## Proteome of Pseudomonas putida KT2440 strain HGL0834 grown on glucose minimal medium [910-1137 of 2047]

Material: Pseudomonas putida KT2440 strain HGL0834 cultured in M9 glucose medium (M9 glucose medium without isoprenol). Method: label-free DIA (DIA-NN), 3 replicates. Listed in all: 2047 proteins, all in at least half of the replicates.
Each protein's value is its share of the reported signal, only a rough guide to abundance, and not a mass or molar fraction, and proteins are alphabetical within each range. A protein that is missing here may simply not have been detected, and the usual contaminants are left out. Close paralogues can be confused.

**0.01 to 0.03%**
actP-I Cation/acetate symporter ActP [Q88M32]
ampC Beta-lactamase [Q88IX3]
apeB Probable M18 family aminopeptidase 2 [Q88M44]
atpB ATP synthase subunit a [Q88BW8]
betA Oxygen-dependent choline dehydrogenase [Q88CW6]
betB Betaine aldehyde dehydrogenase [Q88CW7]
braG [Q88NR8]
catB Muconate cycloisomerase 1 [Q88GK6]
cbcV Choline / betaine / carnitine ABC transporter-ATP binding subunit [Q88R40]
cc Cytochrome c4 [Q88RK3]
ccoP-II Cbb3-type cytochrome c oxidase subunit [Q88F41]
cheR2 Chemotaxis protein methyltransferase Cher2 [Q88ER1]
codA Cytosine deaminase / isoguanine deaminase [Q88I13]
copB [Q88C04]
cpoB Cell division coordinator CpoB [P0A130]
csrA Translational regulator CsrA [Q88G93]
cti Esterified fatty acid cis/trans isomerase [Q88KB4]
cysE serine O-acetyltransferase [Q88PL0]
cysM Cysteine synthase [Q88MC0]
dacB D-alanyl-D-alanine carboxypeptidase [Q88L37]
darP Dual-action ribosomal maturation protein DarP [Q88PA9]
def1 Peptide deformylase 1 [Q88RR1]
dnaB Replicative DNA helicase [Q88DF2]
dnaE [Q88MG5]
dppA-II Dipeptide ABC transporter-periplasmic binding protein [Q88PG6]
fabF 3-oxoacyl-[acyl-carrier-protein] synthase 2 [Q88LL4]
fabZ 3-hydroxyacyl-[acyl-carrier-protein] dehydratase FabZ [Q88MG9]
fadA 3-ketoacyl-CoA thiolase [Q88L01]
fadH 2,4-dienoyl-CoA reductase [Q88LC7]
fdhE Protein FdhE homolog [Q88QJ9]
fliA RNA polymerase sigma factor FliA [Q88EW1]
fliD Flagellar hook-associated protein 2 [Q88ES7]
fmt Methionyl-tRNA formyltransferase [Q88RR2]
folE1 GTP cyclohydrolase 1 1 [Q88LV4]
ftsI Peptidoglycan D,D-transpeptidase FtsI [Q88N82]
gcvT Aminomethyltransferase [Q88CI7]
glgE Alpha-1,4-glucan:maltose-1-phosphate maltosyltransferase [Q88FM9]
glnD Bifunctional uridylyltransferase/uridylyl-removing enzyme [Q88MI2]
gltJ Glutamate / aspartate ABC transporter-permease subunit [Q88NY3]
gltK Glutamate/aspartate import permease protein GltK [Q88NY4]
gltL Glutamate / aspartate ABC transporter-ATP binding subunit [Q88NY5]
glxR Tartronate semialdehyde reductase [Q88F01]
gshA Glutamate--cysteine ligase [Q88R90]
gstB Glutathione S-transferase reducing arsenate to arsenite [Q88LN5]
hemC Porphobilinogen deaminase [Q88RE5]
hemF Oxygen-dependent coproporphyrinogen-III oxidase [Q88RQ6]
hemH Ferrochelatase [Q88PV4]
hflD High frequency lysogenization protein HflD homolog [Q88FR8]
hflX GTPase HflX [Q88DD4]
hisP Histidine lysine / arginine / ornithine ABC transporter-ATP binding subunit [Q88EI0]
hmgB fumarylacetoacetase [Q88E48]
hslV ATP-dependent protease subunit HslV [Q88D28]
hyi Hydroxypyruvate isomerase [Q88F02]
ilvA-II L-threonine dehydratase [Q88CN1]
kdsA1 2-dehydro-3-deoxyphosphooctonate aldolase 1 [Q88MG0]
kdsA2 2-dehydro-3-deoxyphosphooctonate aldolase 2 [Q88LX0]
kguT 2-ketogluconate transporter, putative [Q88HI0]
lipB Octanoyltransferase [Q88DM4]
lnt Apolipoprotein N-acyltransferase [Q88DN4]
lpxA Acyl-[acyl-carrier-protein]--UDP-N-acetylglucosamine O-acyltransferase [Q88MG8]
mcpA Methyl-accepting chemotaxis protein McpA [Q88KP1]
mcpG Methyl-accepting chemotaxis protein McpG [Q88N45]
metW Methionine biosynthesis protein MetW [Q88CT2]
mioC [Q88E40]
mlaD Phospholipid ABC transporter binding protein [Q88P92]
mlaF Intermembrane phospholipid transport system ATP-binding protein MlaF [Q88P94]
mnmA tRNA-specific 2-thiouridylase MnmA [Q88FR9]
mnmE tRNA modification GTPase MnmE [P0A175]
mqo3 Probable malate:quinone oxidoreductase 3 [Q88IS4]
msbA ATP-dependent lipid A-core flippase [Q88D92]
nadK NAD kinase [Q88LC3]
nfuA Fe/S biogenesis protein NfuA [Q88KB2]
nudJ Phosphatase NudJ [Q88FS0]
nuoE NADH-quinone oxidoreductase subunit E [Q88FH4]
nuoH NADH-quinone oxidoreductase subunit H [Q88FH1]
nuoL NADH-quinone oxidoreductase subunit L [Q88FG7]
panB 3-methyl-2-oxobutanoate hydroxymethyltransferase [Q88DW9]
pcaR Transcription regulatory protein (Pca regulon) [Q88N41]
pet Aminopyrimidine aminohydrolase [Q88I17]
phaC [Q88D23]
phnA [Q88Q12]
phoP Two component system DNA-binding transcriptional dual regulator [Q88NM1]
pilH Protein PilH [Q88D37]
potA Spermidine/putrescine import ATP-binding protein PotA [Q88QS7]
PP_0017 Transcriptional regulator [Q88RW2]
PP_0019 Uncharacterized protein [Q88RW0]
PP_0020 Uncharacterized protein [Q88RV9]
PP_0086 Dodecin flavoprotein [Q88RP3]
PP_0088 Luciferase-like monooxygenase [Q88RP1]
PP_0116 Lipoprotein [Q88RL3]
PP_0122 DUF2782 domain-containing protein [Q88RK7]
PP_0166 Membrane fusion protein (MFP) family protein [Q88RG4]
PP_0168 Surface adhesion protein [Q88RG2]
PP_0181 TIGR02647 family protein [Q88RE9]
PP_0215 Response regulator [Q88RB8]
PP_0299 Uncharacterized protein [Q88R35]
PP_0335 Glutathione S-transferase family protein [Q88QZ9]
PP_0357 Glycine cleavage system transcriptional repressor [Q88QX7]
PP_0541 Acetyltransferase, GNAT family [Q88QF3]
PP_0592 Oxidoreductase, short chain dehydrogenase/reductase family [Q88QA2]
PP_0599 Paraquat-inducible protein B [Q88Q96]
PP_0657 Amino acid ABC transporter, periplasmic amino acid-binding protein [Q88Q41]
PP_0725 Conserved hypothetical TPR repeat protein [Q88PX3]
PP_0742 Renalase [Q88PV6]
PP_0768 Response regulator/TPR domain protein [Q88PT0]
PP_0769 histidine kinase [Q88PS9]
PP_0803 Membrane fusion protein (MFP) family protein [Q88PP5]
PP_0852 Transcriptional regulator, Cro/CI family [Q88PJ8]
PP_0855 Ancillary SecYEG translocon subunit [Q88PJ5]
PP_0859 Omega-amidase YafV [Q88PJ1]
PP_0893 ThiJ/PfpI family protein [Q88PF7]
PP_0909 Imelysin-like domain-containing protein [Q88PE1]
PP_0914 cyclic-guanylate-specific phosphodiesterase [Q88PD6]
PP_0925 Acyl-CoA dehydrogenase [Q88PC5]
PP_0949 Nucleotide-binding protein PP_0949 [Q88PA1]
PP_0973 Nucleoid-associated protein PP_0973 [Q88P80]
PP_1104 AotO-related protein [Q88NV0]
PP_1120 Uncharacterized protein [Q88NT4]
PP_1134 FAD-dependent protein C-terminal domain-containing protein [Q88NS1]
PP_1143 3-hydroxyisobutyrate dehydrogenase family protein [Q88NR2]
PP_1190 DUF1456 family protein [Q88NL7]
PP_1207 HIT domain-containing protein [Q88NK0]
PP_1235 thioredoxin-dependent peroxiredoxin [Q88NH4]
PP_1236 Glycine cleavage system transcriptional repressor [Q88NH3]
PP_1245 SH3b domain-containing protein [Q88NG4]
PP_1348 8-oxo-dGTP diphosphatase [Q88N67]
PP_1358 Heme iron utilization protein [Q88N58]
PP_1494 diguanylate cyclase [Q88MS4]
PP_1510 Carboxyvinyl-carboxyphosphonate phosphorylmutase [Q88MR0]
PP_1658 Nucleoprotein/polynucleotide-associated enzyme [Q88MB6]
PP_1666 DUF2066 domain-containing protein [Q88MA8]
PP_1738 Serine/threonine protein kinase [Q88M37]
PP_1794 DUF4214 domain-containing protein [Q88LY2]
PP_1795 Uncharacterized protein [Q88LY1]
PP_1821 Glutathione S-transferase family protein [Q88LV6]
PP_1838 Sulfatase N-terminal domain-containing protein [Q88LT9]
PP_2081 Putative phosphoenolpyruvate synthase regulatory protein [Q88L54]
PP_2099 DUF469 domain-containing protein [Q88L36]
PP_2128 CheV-like chemotaxis protein [Q88L09]
PP_2130 Soluble lytic transglycosylase [Q88L07]
PP_2144 Transcriptional regulator, TetR family [Q88KZ5]
PP_2182 ProQ/FinO domain-containing protein [Q88KV7]
PP_2215 Acetyl-CoA acetyltransferase [Q88KS4]
PP_2307 CHAD domain-containing protein [Q88KI3]
PP_2323 N-acetyltransferase domain-containing protein [Q88KG7]
PP_2331 Inactive transglutaminase fused to 7 transmembrane helices [Q88KF9]
PP_2486 NADH-dependent flavin oxidoreductase, Oye family [Q88K07]
PP_2853 Transporter [Q88IZ6]
PP_2875 Uncharacterized protein [Q88IX4]
PP_2942 Response regulator [Q88IQ7]
PP_3019 Carbon-nitrogen hydrolase family protein [Q88II0]
PP_3126 Polysaccharide exported protein [Q88I75]
PP_3127 Exopolysaccharide transport protein [Q88I74]
PP_3157 Histidinol-phosphatase [Q88I44]
PP_3506 Magnesium chelatase, subunit ChII [Q88H59]
PP_3546 histidine kinase [Q88H19]
PP_3603 Transcriptional regulator, GntR family [Q88GW4]
PP_3636 Sulfonate ABC transporter, periplasmic sulfonate-binding protein [Q88GT2]
PP_3649 Transcriptional regulator, GntR family [Q88GR9]
PP_3692 RecF/RecN/SMC N-terminal domain-containing protein [Q88GM9]
PP_3699 Uncharacterized protein [Q88GM2]
PP_3705 Uncharacterized protein [Q88GL6]
PP_3720 NAD(P)H quinone oxidoreductase [Q88GK1]
PP_3782 Carrier domain-containing protein [Q88GE2]
PP_3806 Hydrolase, isochorismatase family [Q88GB8]
PP_3909 Uncharacterized protein [Q88G17]
PP_4018 Acetyltransferase, GNAT family [Q88FR5]
PP_4030 Enoyl-CoA hydratase/isomerase family protein [Q88FQ7]
PP_4268 Nucleoid-associated protein PP_4268 [Q88F31]
PP_4277 Transcriptional regulator, GntR family [Q88F22]
PP_4377 Flagellin FlaG [Q88ES6]
PP_4517 YecA family protein [Q88EE8]
PP_4539 Transcriptional regulator, LysR family [Q88EC7]
PP_4583 Peptidase [Q88E83]
PP_4633 SMc04008-like domain-containing protein [Q88E35]
PP_4704 DUF748 domain-containing protein [Q88DW4]
PP_4720 RNA binding protein [Q88DU9]
PP_4760 Alcohol dehydrogenase, zinc-containing [Q88DR3]
PP_4776 AsnC family transcriptional regulator [Q88DP7]
PP_4817 MaoC domain protein [Q88DK8]
PP_4819 Zinc finger/thioredoxin putative domain-containing protein [Q88DK6]
PP_4910 Histidine kinase [Q88DB7]
PP_4911 ABC-type transport auxiliary lipoprotein component domain-containing protein [Q88DB6]
PP_5002 Gamma-butyrobetaine hydroxylase-like N-terminal domain-containing protein [Q88D26]
PP_5055 Sulfurtransferase [Q88CX5]
PP_5090 Cell division protein [Q88CU0]
PP_5252 Amidohydrolase 3 domain-containing protein [Q88CC9]
PP_5273 Oxidoreductase [Q88CA8]
PP_5332 Putative glucose-6-phosphate 1-epimerase [Q88C51]
PP_5353 Tim44-like domain-containing protein [Q88C30]
PP_5391 Uncharacterized protein [Q88BZ2]
pqqC Pyrroloquinoline-quinone synthase [Q88QV6]
prpF Aconitate isomerase [Q88KF3]
pstS [Q88C54]
pta Phosphate acetyltransferase [Q88PS4]
queA S-adenosylmethionine:tRNA ribosyltransferase-isomerase [Q88PL8]
rhlE-I DEAD-box ATP-dependent RNA helicase RhpA [Q88DQ7]
ribA GTP cyclohydrolase-2 [Q88QH1]
ribD Riboflavin biosynthesis protein RibD [Q88QH9]
ribF Riboflavin biosynthesis protein [Q88Q93]
rlmI Ribosomal RNA large subunit methyltransferase I [Q88CQ3]
rlmL Ribosomal RNA large subunit methyltransferase K/L [Q88L39]
rlmN Dual-specificity RNA methyltransferase RlmN [Q88PK0]
rmd Oxidoreductase Rmd [Q88LX7]
rpiA Ribose-5-phosphate isomerase A [Q88CN0]
rpmD Large ribosomal subunit protein uL30 [Q88QL7]
rsmI Ribosomal RNA small subunit methyltransferase I [Q88N86]
rubB [Q88C69]
sad-I NAD+-dependent succinate semialdehyde dehydrogenase [Q88K05]
sahR Transcriptional regulator of methionine metabolism [Q88D61]
selB Selenocysteyl-tRNA-specific translation elongation factor [Q88QJ7]
slyD Peptidyl-prolyl cis-trans isomerase [Q88PS2]
sohB Inner membrane peptidase [Q88G04]
thiE Thiamine-phosphate synthase [Q88DP1]
thyA Thymidylate synthase [Q88CN9]
tolQ Tol-Pal system protein TolQ [Q88NI8]
treZ Malto-oligosyltrehalose trehalohydrolase [Q88FN8]
trmB tRNA (guanine-N(7)-)-methyltransferase [Q88CS7]
trpG [Q88QR8]
ubiF [Q88CI4]
xanA [Q88LZ9]
xthA Exodeoxyribonuclease III / apurinic/apyrimidinic endodeoxyribonuclease VI [Q88IV9]
yadG ABC transporter-ATP binding subunit [Q88LN4]
ybgI GTP cyclohydrolase 1 type 2 homolog [Q88NB0]
ycaO Cofactor of beta-methylthiolation of ribosomal protein S12 [Q88GU7]
ycgM Isomerase/hydrolase [Q88CM7]
ypfJ Zinc metalloprotease [Q88E11]
zapE Cell division protein ZapE [Q88NA0]